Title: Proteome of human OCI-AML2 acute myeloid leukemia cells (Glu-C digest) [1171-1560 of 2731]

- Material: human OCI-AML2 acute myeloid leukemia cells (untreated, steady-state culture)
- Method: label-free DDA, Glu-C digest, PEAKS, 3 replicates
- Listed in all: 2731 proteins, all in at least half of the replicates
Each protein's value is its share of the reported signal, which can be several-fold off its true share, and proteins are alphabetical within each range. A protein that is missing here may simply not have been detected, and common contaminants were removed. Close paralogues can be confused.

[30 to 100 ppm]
Alanine--tRNA ligase, mitochondrial (AARS2) [Q5JTZ9]; Short/branched chain specific acyl-CoA dehydrogenase, mitochondrial (ACADSB) [P45954]; Peroxisomal acyl-coenzyme A oxidase 1 (ACOX1) [Q15067]; Medium-chain acyl-CoA ligase ACSF2, mitochondrial (ACSF2) [Q96CM8]; Adenosine deaminase (ADA) [P00813]; Acireductone dioxygenase (ADI1) [Q9BV57]; Activity-dependent neuroprotector homeobox protein (ADNP) [Q9H2P0]; ADP-ribosylhydrolase ARH3 (ADPRS) [Q9NX46]; AF4/FMR2 family member 1 (AFF1) [P51825]; S-adenosylhomocysteine hydrolase-like protein 1 (AHCYL1) [O43865]; Adenylate kinase isoenzyme 6 (AK6) [Q9Y3D8]; Aldo-keto reductase family 1 member B1 (AKR1B1) [P15121]; Annexin A4 (ANXA4) [P09525]; Amyloid beta A4 precursor protein-binding family B member 1-interacting protein (APBB1IP) [Q7Z5R6]; Adipocyte plasma membrane-associated protein (APMAP) [Q9HDC9]; RNA helicase aquarius (AQR) [O60306]; Brefeldin A-inhibited guanine nucleotide-exchange protein 1 (ARFGEF1) [Q9Y6D6]; E3 ubiquitin-protein ligase ARIH1 (ARIH1) [Q9Y4X5]; Armadillo repeat-containing protein 6 (ARMC6) [Q6NXE6]; Ubiquitin-like-conjugating enzyme ATG3 (ATG3) [Q9NT62]; Sodium/potassium-transporting ATPase subunit beta-3 (ATP1B3) [P54709]; Ataxin-2 (ATXN2) [Q99700]; BAG family molecular chaperone regulator 4 (BAG4) [O95429]; Bromodomain adjacent to zinc finger domain protein 1A (BAZ1A) [Q9NRL2]; Pre-mRNA-splicing factor SPF27 (BCAS2) [O75934]; Bromodomain-containing protein 3 (BRD3) [Q15059]; Bromodomain-containing protein 4 (BRD4) [O60885]; ADP-ribosyl cyclase/cyclic ADP-ribose hydrolase 2 (BST1) [Q10588]; TATA-binding protein-associated factor 172 (BTAF1) [O14981].
Tyrosine-protein kinase BTK (BTK) [Q06187]; Mitotic checkpoint protein BUB3 (BUB3) [O43684]; eIF5-mimic protein 1 (BZW2) [Q9Y6E2]; UPF0488 protein C8orf33 (C8orf33) [Q9H7E9]; Adenylyl cyclase-associated protein 1 (CAP1) [Q01518]; Probable cysteine--tRNA ligase, mitochondrial (CARS2) [Q9HA77]; Carbonyl reductase [NADPH] 1 (CBR1) [P16152]; Coiled-coil and C2 domain-containing protein 1A (CC2D1A) [Q6P1N0]; Coiled-coil domain-containing protein 6 (CCDC6) [Q16204]; Coiled-coil domain-containing protein 86 (CCDC86) [Q9H6F5]; Coiled-coil domain-containing protein 91 (CCDC91) [Q7Z6B0]; CMRF35-like molecule 8 (CD300A) [Q9UGN4]; Membrane cofactor protein (CD46) [P15529]; HLA class II histocompatibility antigen gamma chain (CD74) [P04233]; Cyclin-dependent kinase 5 (CDK5) [Q00535]; Cyclin-dependent kinase 6 (CDK6) [Q00534]; CCAAT/enhancer-binding protein alpha (CEBPA) [P49715]; Centromere protein F (CENPF) [P49454]; Ceramide synthase 2 (CERS2) [Q96G23]; Chromosome alignment-maintaining phosphoprotein 1 (CHAMP1) [Q96JM3]; Chromodomain-helicase-DNA-binding protein 1-like (CHD1L) [Q86WJ1]; Rab proteins geranylgeranyltransferase component A 2 (CHML) [P26374]; Charged multivesicular body protein 1a (CHMP1A) [Q9HD42]; Charged multivesicular body protein 4a (CHMP4A) [Q9BY43]; Cytosolic iron-sulfur assembly component 2B (CIAO2B) [Q9Y3D0]; Protein CIP2A (CIP2A) [Q8TCG1]; Clathrin interactor 1 (CLINT1) [Q14677]; ATP-dependent clpX-like chaperone, mitochondrial (CLPX) [O76031]; Protein CMSS1 (CMSS1) [Q9BQ75].
CCR4-NOT transcription complex subunit 3 (CNOT3) [O75175]; Bifunctional coenzyme A synthase (COASY) [Q13057]; Procollagen galactosyltransferase 1 (COLGALT1) [Q8NBJ5]; Coatomer subunit gamma-2 (COPG2) [Q9UBF2]; Cytochrome c oxidase subunit 6B1 (COX6B1) [P14854]; Cleavage and polyadenylation specificity factor subunit 2 (CPSF2) [Q9P2I0]; Protein disulfide isomerase CRELD2 (CRELD2) [Q6UXH1]; Crk-like protein (CRKL) [P46109]; Crooked neck-like protein 1 (CRNKL1) [Q9BZJ0]; Beta/gamma crystallin domain-containing protein 1 (CRYBG1) [Q9Y4K1]; Casein kinase II subunit alpha (CSNK2A1) [P68400]; Casein kinase II subunit beta (CSNK2B) [P67870]; Cleavage stimulation factor subunit 3 (CSTF3) [Q12996]; CTD small phosphatase-like protein 2 (CTDSPL2) [Q05D32]; CUE domain-containing protein 2 (CUEDC2) [Q9H467]; Cullin-2 (CUL2) [Q13617]; Protein CUSTOS (CUSTOS) [Q96C57]; CWF19-like protein 1 (CWF19L1) [Q69YN2]; NADH-cytochrome b5 reductase 3 (CYB5R3) [P00387]; Cytochrome c1, heme protein, mitochondrial (CYC1) [P08574]; Dachshund homolog 1 (DACH1) [Q9UI36]; Lariat debranching enzyme (DBR1) [Q9UK59]; Deoxycytidine kinase (DCK) [P27707]; Deoxycytidylate deaminase (DCTD) [P32321]; dCTP pyrophosphatase 1 (DCTPP1) [Q9H773]; DCN1-like protein 1 (DCUN1D1) [Q96GG9]; Dolichyl-diphosphooligosaccharide--protein glycosyltransferase 48 kDa subunit (DDOST) [P39656]; Probable ATP-dependent RNA helicase DDX10 (DDX10) [Q13206]; Probable ATP-dependent RNA helicase DDX27 (DDX27) [Q96GQ7].
Spliceosome RNA helicase DDX39B (DDX39B) [Q13838]; Probable ATP-dependent RNA helicase DDX47 (DDX47) [Q9H0S4]; ATP-dependent RNA helicase DDX51 (DDX51) [Q8N8A6]; ATP-dependent RNA helicase DDX55 (DDX55) [Q8NHQ9]; Density-regulated protein (DENR) [O43583]; Pre-mRNA-splicing factor ATP-dependent RNA helicase DHX16 (DHX16) [O60231]; ATP-dependent DNA/RNA helicase DHX36 (DHX36) [Q9H2U1]; Dimethyladenosine transferase (DIMT1) [Q9UNQ2]; Dihydrolipoyllysine-residue succinyltransferase component of 2-oxoglutarate dehydrogenase complex, mitochondrial (DLST) [P36957]; DnaJ homolog subfamily C member 2 (DNAJC2) [Q99543]; DnaJ homolog subfamily C member 5 (DNAJC5) [Q9H3Z4]; DnaJ homolog subfamily C member 9 (DNAJC9) [Q8WXX5]; Docking protein 2 (DOK2) [O60496]; Protein Dr1 (DR1) [Q01658]; Translation initiation factor eIF2B subunit epsilon (EIF2B5) [Q13144]; Eukaryotic translation initiation factor 3 subunit B (EIF3B) [P55884]; Eukaryotic translation initiation factor 4B (EIF4B) [P23588]; EARP and GARP complex-interacting protein 1 (EIPR1) [Q53HC9]; ETS-related transcription factor Elf-1 (ELF1) [P32519]; ER membrane protein complex subunit 8 (EMC8) [O43402]; EMILIN-1 (EMILIN1) [Q9Y6C2]; Transcription and mRNA export factor ENY2 (ENY2) [Q9NPA8]; Epidermal growth factor receptor substrate 15 (EPS15) [P42566]; Endoplasmic reticulum aminopeptidase 1 (ERAP1) [Q9NZ08]; Exocyst complex component 5 (EXOC5) [O00471]; Exosome complex component MTR3 (EXOSC6) [Q5RKV6]; Protein FAM136A (FAM136A) [Q96C01]; Protein FAM162A (FAM162A) [Q96A26]; Phenylalanine--tRNA ligase beta subunit (FARSB) [Q9NSD9].
High affinity immunoglobulin gamma Fc receptor I (FCGR1A) [P12314]; FYVE, RhoGEF and PH domain-containing protein 3 (FGD3) [Q5JSP0]; Mitochondrial fission 1 protein (FIS1) [Q9Y3D6]; Peptidyl-prolyl cis-trans isomerase FKBP2 (FKBP2) [P26885]; Forkhead box protein K1 (FOXK1) [P85037]; Fascin (FSCN1) [Q16658]; Far upstream element-binding protein 1 (FUBP1) [Q96AE4]; Ras GTPase-activating protein-binding protein 2 (G3BP2) [Q9UN86]; Transcriptional repressor p66-alpha (GATAD2A) [Q86YP4]; Gem-associated protein 2 (GEMIN2) [O14893]; Geranylgeranyl pyrophosphate synthase (GGPS1) [O95749]; Glutathione hydrolase 1 proenzyme (GGT1) [P19440]; GRB10-interacting GYF protein 2 (GIGYF2) [Q6Y7W6]; Glia maturation factor beta (GMFB) [P60983]; Mannose-1-phosphate guanylyltransferase regulatory subunit alpha (GMPPA) [Q96IJ6]; Golgin subfamily A member 2 (GOLGA2) [Q08379]; Golgin subfamily A member 3 (GOLGA3) [Q08378]; Golgi SNAP receptor complex member 2 (GOSR2) [O14653]; Glyoxylate reductase/hydroxypyruvate reductase (GRHPR) [Q9UBQ7]; G protein-coupled receptor kinase 6 (GRK6) [P43250]; GSK3B-interacting protein (GSKIP) [Q9P0R6]; General transcription factor IIE subunit 1 (GTF2E1) [P29083]; General transcription factor IIF subunit 2 (GTF2F2) [P13984]; General transcription factor 3C polypeptide 5 (GTF3C5) [Q9Y5Q8]; Histone acetyltransferase type B catalytic subunit (HAT1) [O14929]; HBS1-like protein (HBS1L) [Q9Y450]; Histone deacetylase 1 (HDAC1) [Q13547]; 5'-deoxynucleotidase HDDC2 (HDDC2) [Q7Z4H3]; Hepatoma-derived growth factor-related protein 2 (HDGFL2) [Q7Z4V5].
Probable helicase with zinc finger domain (HELZ) [P42694]; Beta-hexosaminidase subunit beta (HEXB) [P07686]; 3-hydroxyisobutyrate dehydrogenase, mitochondrial (HIBADH) [P31937]; HIG1 domain family member 2A, mitochondrial (HIGD2A) [Q9BW72]; Hexokinase-2 (HK2) [P52789]; High mobility group protein B3 (HMGB3) [O15347]; High mobility group nucleosome-binding domain-containing protein 5 (HMGN5) [P82970]; Protein Hook homolog 3 (HOOK3) [Q86VS8]; Hippocalcin-like protein 1 (HPCAL1) [P37235]; 4-hydroxyphenylpyruvate dioxygenase-like protein (HPDL) [Q96IR7]; 3-hydroxyacyl-CoA dehydrogenase type-2 (HSD17B10) [Q99714]; Putative heat shock protein HSP 90-beta 4 (HSP90AB4P) [Q58FF6]; Heat shock 70 kDa protein 14 (HSPA14) [Q0VDF9]; Hsp70-binding protein 1 (HSPBP1) [Q9NZL4]; Immunoglobulin superfamily member 1 (IGSF1) [Q8N6C5]; Inhibitor of nuclear factor kappa-B kinase-interacting protein (IKBIP) [Q70UQ0]; NF-kappa-B essential modulator (IKBKG) [Q9Y6K9]; Interleukin enhancer-binding factor 3 (ILF3) [Q12906]; Integrator complex subunit 13 (INTS13) [Q9NVM9]; Importin-4 (IPO4) [Q8TEX9]; Ras GTPase-activating-like protein IQGAP2 (IQGAP2) [Q13576]; Integrin beta-7 (ITGB7) [P26010]; E3 ubiquitin-protein ligase KCMF1 (KCMF1) [Q9P0J7]; Alpha-ketoglutarate dehydrogenase component 4 (KGD4) [P82909]; Kinesin-like protein KIF22 (KIF22) [Q14807]; Kinesin-like protein KIF2A (KIF2A) [O00139]; Importin subunit alpha-4 (KPNA3) [O00505]; Kynurenine--oxoglutarate transaminase 3 (KYAT3) [Q6YP21]; Endoribonuclease LACTB2 (LACTB2) [Q53H82].
Leukocyte-associated immunoglobulin-like receptor 1 (LAIR1) [Q6GTX8]; La-related protein 7 (LARP7) [Q4G0J3]; Lymphocyte cytosolic protein 2 (LCP2) [Q13094]; Lipid droplet-associated hydrolase (LDAH) [Q9H6V9]; Lysophosphatidylcholine acyltransferase 1 (LPCAT1) [Q8NF37]; Alpha-2-macroglobulin receptor-associated protein (LRPAP1) [P30533]; Large subunit GTPase 1 homolog (LSG1) [Q9H089]; Cell growth-regulating nucleolar protein (LYAR) [Q9NX58]; Acyl-protein thioesterase 2 (LYPLA2) [O95372]; Cation-dependent mannose-6-phosphate receptor (M6PR) [P20645]; Mitotic spindle assembly checkpoint protein MAD1 (MAD1L1) [Q9Y6D9]; Dual specificity mitogen-activated protein kinase kinase 2 (MAP2K2) [P36507]; 7SK snRNA methylphosphate capping enzyme (MEPCE) [Q7L2J0]; Protein ENL (MLLT1) [Q03111]; M-phase phosphoprotein 8 (MPHOSPH8) [Q99549]; Mannose-6-phosphate isomerase (MPI) [P34949]; MRG/MORF4L-binding protein (MRGBP) [Q9NV56]; Large ribosomal subunit protein uL14m (MRPL14) [Q6P1L8]; Large ribosomal subunit protein uL18m (MRPL18) [Q9H0U6]; Large ribosomal subunit protein mL54 (MRPL54) [Q6P161]; Small ribosomal subunit protein uS2m (MRPS2) [Q9Y399]; Small ribosomal subunit protein mS22 (MRPS22) [P82650]; Small ribosomal subunit protein mS26 (MRPS26) [Q9BYN8]; Small ribosomal subunit protein mS31 (MRPS31) [Q92665]; Small ribosomal subunit protein uS5m (MRPS5) [P82675]; Mitochondrial peptide methionine sulfoxide reductase (MSRA) [Q9UJ68]; Monofunctional C1-tetrahydrofolate synthase, mitochondrial (MTHFD1L) [Q6UB35]; Bifunctional methylenetetrahydrofolate dehydrogenase/cyclohydrolase, mitochondrial (MTHFD2) [P13995]; Metaxin-2 (MTX2) [O75431].
NAD kinase 2, mitochondrial (NADK2) [Q4G0N4]; Gamma-soluble NSF attachment protein (NAPG) [Q99747]; Neurobeachin-like protein 2 (NBEAL2) [Q6ZNJ1]; NADH dehydrogenase [ubiquinone] 1 alpha subcomplex subunit 13 (NDUFA13) [Q9P0J0]; NADH dehydrogenase [ubiquinone] 1 alpha subcomplex subunit 2 (NDUFA2) [O43678]; NADH dehydrogenase [ubiquinone] 1 alpha subcomplex subunit 9, mitochondrial (NDUFA9) [Q16795]; NADH dehydrogenase [ubiquinone] 1 beta subcomplex subunit 6 (NDUFB6) [O95139]; NADH dehydrogenase [ubiquinone] 1 beta subcomplex subunit 7 (NDUFB7) [P17568]; Serine/threonine-protein kinase Nek9 (NEK9) [Q8TD19]; Negative elongation factor B (NELFB) [Q8WX92]; Nuclear factor NF-kappa-B p105 subunit (NFKB1) [P19838]; MKI67 FHA domain-interacting nucleolar phosphoprotein (NIFK) [Q9BYG3]; Nipped-B-like protein (NIPBL) [Q6KC79]; NF-kappa-B-repressing factor (NKRF) [O15226]; Nucleolar protein 14 (NOP14) [P78316]; Ribosome biogenesis protein NOP53 (NOP53) [Q9NZM5]; Puromycin-sensitive aminopeptidase (NPEPPS) [P55786]; Cytosolic purine 5'-nucleotidase (NT5C2) [P49902]; NudC domain-containing protein 2 (NUDCD2) [Q8WVJ2]; FMR1-interacting protein NUFIP2 (NUFIP2) [Q7Z417]; Nuclear pore complex protein Nup133 (NUP133) [Q8WUM0]; Nuclear pore complex protein Nup205 (NUP205) [Q92621]; Nuclear pore complex protein Nup85 (NUP85) [Q9BW27]; Nuclear pore complex protein Nup88 (NUP88) [Q99567]; 2-oxoglutarate dehydrogenase complex component E1 (OGDH) [Q02218]; Prolyl 3-hydroxylase OGFOD1 (OGFOD1) [Q8N543]; Opioid growth factor receptor (OGFR) [Q9NZT2]; UDP-N-acetylglucosamine--peptide N-acetylglucosaminyltransferase 110 kDa subunit (OGT) [O15294]; Dynamin-like GTPase OPA1, mitochondrial (OPA1) [O60313].
Oxysterol-binding protein 1 (OSBP) [P22059]; Osteopetrosis-associated transmembrane protein 1 (OSTM1) [Q86WC4]; Platelet-activating factor acetylhydrolase IB subunit beta (PAFAH1B1) [P43034]; Protein PAT1 homolog 1 (PATL1) [Q86TB9]; Protein polybromo-1 (PBRM1) [Q86U86]; 2',5'-phosphodiesterase 12 (PDE12) [Q6L8Q7]; Platelet endothelial cell adhesion molecule (PECAM1) [P16284]; Proline-, glutamic acid- and leucine-rich protein 1 (PELP1) [Q8IZL8]; Peroxisomal membrane protein PEX16 (PEX16) [Q9Y5Y5]; ATP-dependent 6-phosphofructokinase, liver type (PFKL) [P17858]; Serine/threonine-protein phosphatase PGAM5, mitochondrial (PGAM5) [Q96HS1]; 14 kDa phosphohistidine phosphatase (PHPT1) [Q9NRX4]; GPI-anchor transamidase component PIGS (PIGS) [Q96S52]; Peptidyl-prolyl cis-trans isomerase NIMA-interacting 4 (PIN4) [Q9Y237]; 1-phosphatidylinositol 4,5-bisphosphate phosphodiesterase beta-2 (PLCB2) [Q00722]; Pyridoxal phosphate homeostasis protein (PLPBP) [O94903]; Pleiotropic regulator 1 (PLRG1) [O43660]; Xaa-Arg dipeptidase (PM20D2) [Q8IYS1]; Mitochondrial-processing peptidase subunit beta (PMPCB) [O75439]; DNA-directed RNA polymerase I subunit RPA49 (POLR1E) [Q9GZS1]; DNA-directed RNA polymerase II subunit RPB3 (POLR2C) [P19387]; DNA-directed RNA polymerases I, II, and III subunit RPABC2 (POLR2F) [P61218]; DNA-directed RNA polymerase II subunit RPB9 (POLR2I) [P36954]; NADPH--cytochrome P450 reductase (POR) [P16435]; Amidophosphoribosyltransferase (PPAT) [Q06203]; Peptidyl-prolyl cis-trans isomerase G (PPIG) [Q13427]; Inositol hexakisphosphate and diphosphoinositol-pentakisphosphate kinase 2 (PPIP5K2) [O43314]; Protein phosphatase 1F (PPM1F) [P49593]; Phostensin (PPP1R18) [Q6NYC8].
Serine/threonine-protein phosphatase 2A catalytic subunit alpha isoform (PPP2CA) [P67775]; Serine/threonine-protein phosphatase 2A 56 kDa regulatory subunit delta isoform (PPP2R5D) [Q14738]; Protein phosphatase 3 catalytic subunit alpha (PPP3CA) [Q08209]; Serine/threonine-protein phosphatase 4 catalytic subunit (PPP4C) [P60510]; Serine/threonine-protein phosphatase 4 regulatory subunit 2 (PPP4R2) [Q9NY27]; Serine/threonine-protein phosphatase 6 catalytic subunit (PPP6C) [O00743]; cAMP-dependent protein kinase type I-alpha regulatory subunit (PRKAR1A) [P10644]; Protein kinase C delta type (PRKCD) [Q05655]; PH and SEC7 domain-containing protein 4 (PSD4) [Q8NDX1]; Proteasome subunit alpha type-6 (PSMA6) [P60900]; 26S proteasome non-ATPase regulatory subunit 4 (PSMD4) [P55036]; Putative peptidyl-tRNA hydrolase PTRHD1 (PTRHD1) [Q6GMV3]; Pseudouridylate synthase 1 homolog (PUS1) [Q9Y606]; Pseudouridylate synthase 7 homolog (PUS7) [Q96PZ0]; Ras-related protein Rab-11B (RAB11B) [Q15907]; Rab3 GTPase-activating protein catalytic subunit (RAB3GAP1) [Q15042]; Ras-related protein Rab-5A (RAB5A) [P20339]; Rab GTPase-binding effector protein 2 (RABEP2) [Q9H5N1]; UV excision repair protein RAD23 homolog B (RAD23B) [P54727]; Ras-related protein Rap-1b (RAP1B) [P61224]; Rap1 GTPase-GDP dissociation stimulator 1 (RAP1GDS1) [P52306]; Ras association domain-containing protein 2 (RASSF2) [P50749]; Histone-binding protein RBBP7 (RBBP7) [Q16576]; RNA-binding protein 27 (RBM27) [Q9P2N5]; RNA-binding protein 33 (RBM33) [Q96EV2]; RNA-binding protein 8A (RBM8A) [Q9Y5S9]; Reticulocalbin-2 (RCN2) [Q14257]; REST corepressor 1 (RCOR1) [Q9UKL0]; Radixin (RDX) [P35241].
ATP-dependent DNA helicase Q1 (RECQL) [P46063]; RalBP1-associated Eps domain-containing protein 1 (REPS1) [Q96D71]; Reticulophagy regulator 3 (RETREG3) [Q86VR2]; RNA exonuclease 4 (REXO4) [Q9GZR2]; DNA-binding protein RFX5 (RFX5) [P48382]; GTP-binding protein Rheb (RHEB) [Q15382]; RAB7A-interacting MON1-CCZ1 complex subunit 1 (RIMOC1) [A6NDU8]; E3 ubiquitin-protein ligase RNF126 (RNF126) [Q9BV68]; Rho-associated protein kinase 2 (ROCK2) [O75116]; Large ribosomal subunit protein eL20 (RPL18A) [Q02543]; Large ribosomal subunit protein uL23 (RPL23A) [P62750]; Large ribosomal subunit protein P1 (RPLP1) [P05386]; Regulation of nuclear pre-mRNA domain-containing protein 1B (RPRD1B) [Q9NQG5]; Ribonucleoside-diphosphate reductase large subunit (RRM1) [P23921]; RRP15-like protein (RRP15) [Q9Y3B9]; Probable ribosome biogenesis protein RLP24 (RSL24D1) [Q9UHA3]; Serine/Arginine-related protein 53 (RSRC1) [Q96IZ7]; Protein SAAL1 (SAAL1) [Q96ER3]; Phosphatidylinositol-3-phosphatase SAC1 (SACM1L) [Q9NTJ5]; SUMO-activating enzyme subunit 1 (SAE1) [Q9UBE0]; Sorting and assembly machinery component 50 homolog (SAMM50) [Q9Y512]; Protein strawberry notch homolog 1 (SBNO1) [A3KN83]; SR-related and CTD-associated factor 4 (SCAF4) [O95104]; SR-related and CTD-associated factor 8 (SCAF8) [Q9UPN6]; Sterol carrier protein 2 (SCP2) [P22307]; Succinate dehydrogenase assembly factor 4, mitochondrial (SDHAF4) [Q5VUM1]; Protein transport protein Sec24D (SEC24D) [O94855]; Translocation protein SEC63 homolog (SEC63) [Q9UGP8]; Selenide, water dikinase 1 (SEPHS1) [P49903].
Serpin H1 (SERPINH1) [P50454]; Splicing factor 3B subunit 6 (SF3B6) [Q9Y3B4]; Equilibrative nucleoside transporter 1 (SLC29A1) [Q99808]; Proton-coupled zinc antiporter SLC30A1 (SLC30A1) [Q9Y6M5]; Neutral amino acid uniporter 4 (SLC36A4) [Q6YBV0]; Solute carrier family 38 member 10 (SLC38A10) [Q9HBR0]; Equilibrative nucleobase transporter 1 (SLC43A3) [Q8NBI5]; Small acidic protein (SMAP) [O00193]; SWI/SNF-related matrix-associated actin-dependent regulator of chromatin subfamily E member 1 (SMARCE1) [Q969G3]; Small nuclear ribonucleoprotein F (SNRPF) [P62306]; Beta-1-syntrophin (SNTB1) [Q13884]; Sorting nexin-27 (SNX27) [Q96L92]; Sorting nexin-5 (SNX5) [Q9Y5X3]; Signal recognition particle receptor subunit alpha (SRPRA) [P08240]; Serine/arginine-rich splicing factor 2 (SRSF2) [Q01130]; Translocon-associated protein subunit beta (SSR2) [P43308]; Cohesin subunit SA-2 (STAG2) [Q8N3U4]; STE20/SPS1-related proline-alanine-rich protein kinase (STK39) [Q9UEW8]; Syntaxin-18 (STX18) [Q9P2W9]; Syntaxin-binding protein 2 (STXBP2) [Q15833]; Pre-mRNA-splicing factor SYF2 (SYF2) [O95926]; TBC1 domain family member 10B (TBC1D10B) [Q4KMP7]; TBC1 domain family member 5 (TBC1D5) [Q92609]; Tubulin-specific chaperone E (TBCE) [Q15813]; Tyrosyl-DNA phosphodiesterase 1 (TDP1) [Q9NUW8]; Tyrosyl-DNA phosphodiesterase 2 (TDP2) [O95551]; Very-long-chain enoyl-CoA reductase (TECR) [Q9NZ01]; THO complex subunit 1 (THOC1) [Q96FV9]; THO complex subunit 5 (THOC5) [Q13769].
Mitochondrial import inner membrane translocase subunit Tim13 (TIMM13) [Q9Y5L4]; Mitochondrial import receptor subunit TOM40 homolog (TOMM40) [O96008]; E3 ubiquitin-protein ligase TRIM38 (TRIM38) [O00635]; E3 ubiquitin-protein ligase TRIM65 (TRIM65) [Q6PJ69]; Multifunctional methyltransferase subunit TRM112-like protein (TRMT112) [Q9UI30]; tRNA (adenine(58)-N(1))-methyltransferase catalytic subunit TRMT61A (TRMT61A) [Q96FX7]; CCA tRNA nucleotidyltransferase 1, mitochondrial (TRNT1) [Q96Q11]; Tumor susceptibility gene 101 protein (TSG101) [Q99816]; Translin-associated protein X (TSNAX) [Q99598]; Pre-rRNA-processing protein TSR1 homolog (TSR1) [Q2NL82]; Tetratricopeptide repeat protein 4 (TTC4) [O95801]; Thioredoxin domain-containing protein 17 (TXNDC17) [Q9BRA2]; Ubiquitin-like modifier-activating enzyme 6 (UBA6) [A0AVT1]; Ubiquitin-conjugating enzyme E2 J1 (UBE2J1) [Q9Y385]; (E3-independent) E2 ubiquitin-conjugating enzyme (UBE2O) [Q9C0C9]; Ubiquitin-conjugating enzyme E2 variant 2 (UBE2V2) [Q15819]; Ubiquitin domain-containing protein UBFD1 (UBFD1) [O14562]; Ubiquitin-like protein 4A (UBL4A) [P11441]; UBX domain-containing protein 4 (UBXN4) [Q92575]; Ubiquitin carboxyl-terminal hydrolase isozyme L3 (UCHL3) [P15374]; Ubiquitin recognition factor in ER-associated degradation protein 1 (UFD1) [Q92890]; Uridine 5'-monophosphate synthase (UMPS) [P11172]; Regulator of nonsense transcripts 2 (UPF2) [Q9HAU5]; Uroporphyrinogen decarboxylase (UROD) [P06132]; Ubiquitin carboxyl-terminal hydrolase 48 (USP48) [Q86UV5]; U3 small nucleolar RNA-associated protein 14 homolog A (UTP14A) [Q9BVJ6]; Small subunit processome component 20 homolog (UTP20) [O75691]; Vesicle-associated membrane protein-associated protein A (VAPA) [Q9P0L0]; Vacuolar protein sorting-associated protein 18 homolog (VPS18) [Q9P253].
Vacuolar protein-sorting-associated protein 25 (VPS25) [Q9BRG1]; Vacuolar protein-sorting-associated protein 36 (VPS36) [Q86VN1]; Vacuolar protein sorting-associated protein 4A (VPS4A) [Q9UN37]; WW domain-binding protein 2 (WBP2) [Q969T9]; WD repeat-containing protein 36 (WDR36) [Q8NI36]; Methylosome protein WDR77 (WDR77) [Q9BQA1]; WAS/WASL-interacting protein family member 1 (WIPF1) [O43516]; DNA repair protein complementing XP-C cells (XPC) [Q01831]; Tyrosine--tRNA ligase, mitochondrial (YARS2) [Q9Y2Z4]; Zinc finger CCHC domain-containing protein 8 (ZCCHC8) [Q6NZY4]; Zinc finger protein 281 (ZNF281) [Q9Y2X9]; Zinc finger protein 292 (ZNF292) [O60281]; Zinc finger protein 407 (ZNF407) [Q9C0G0].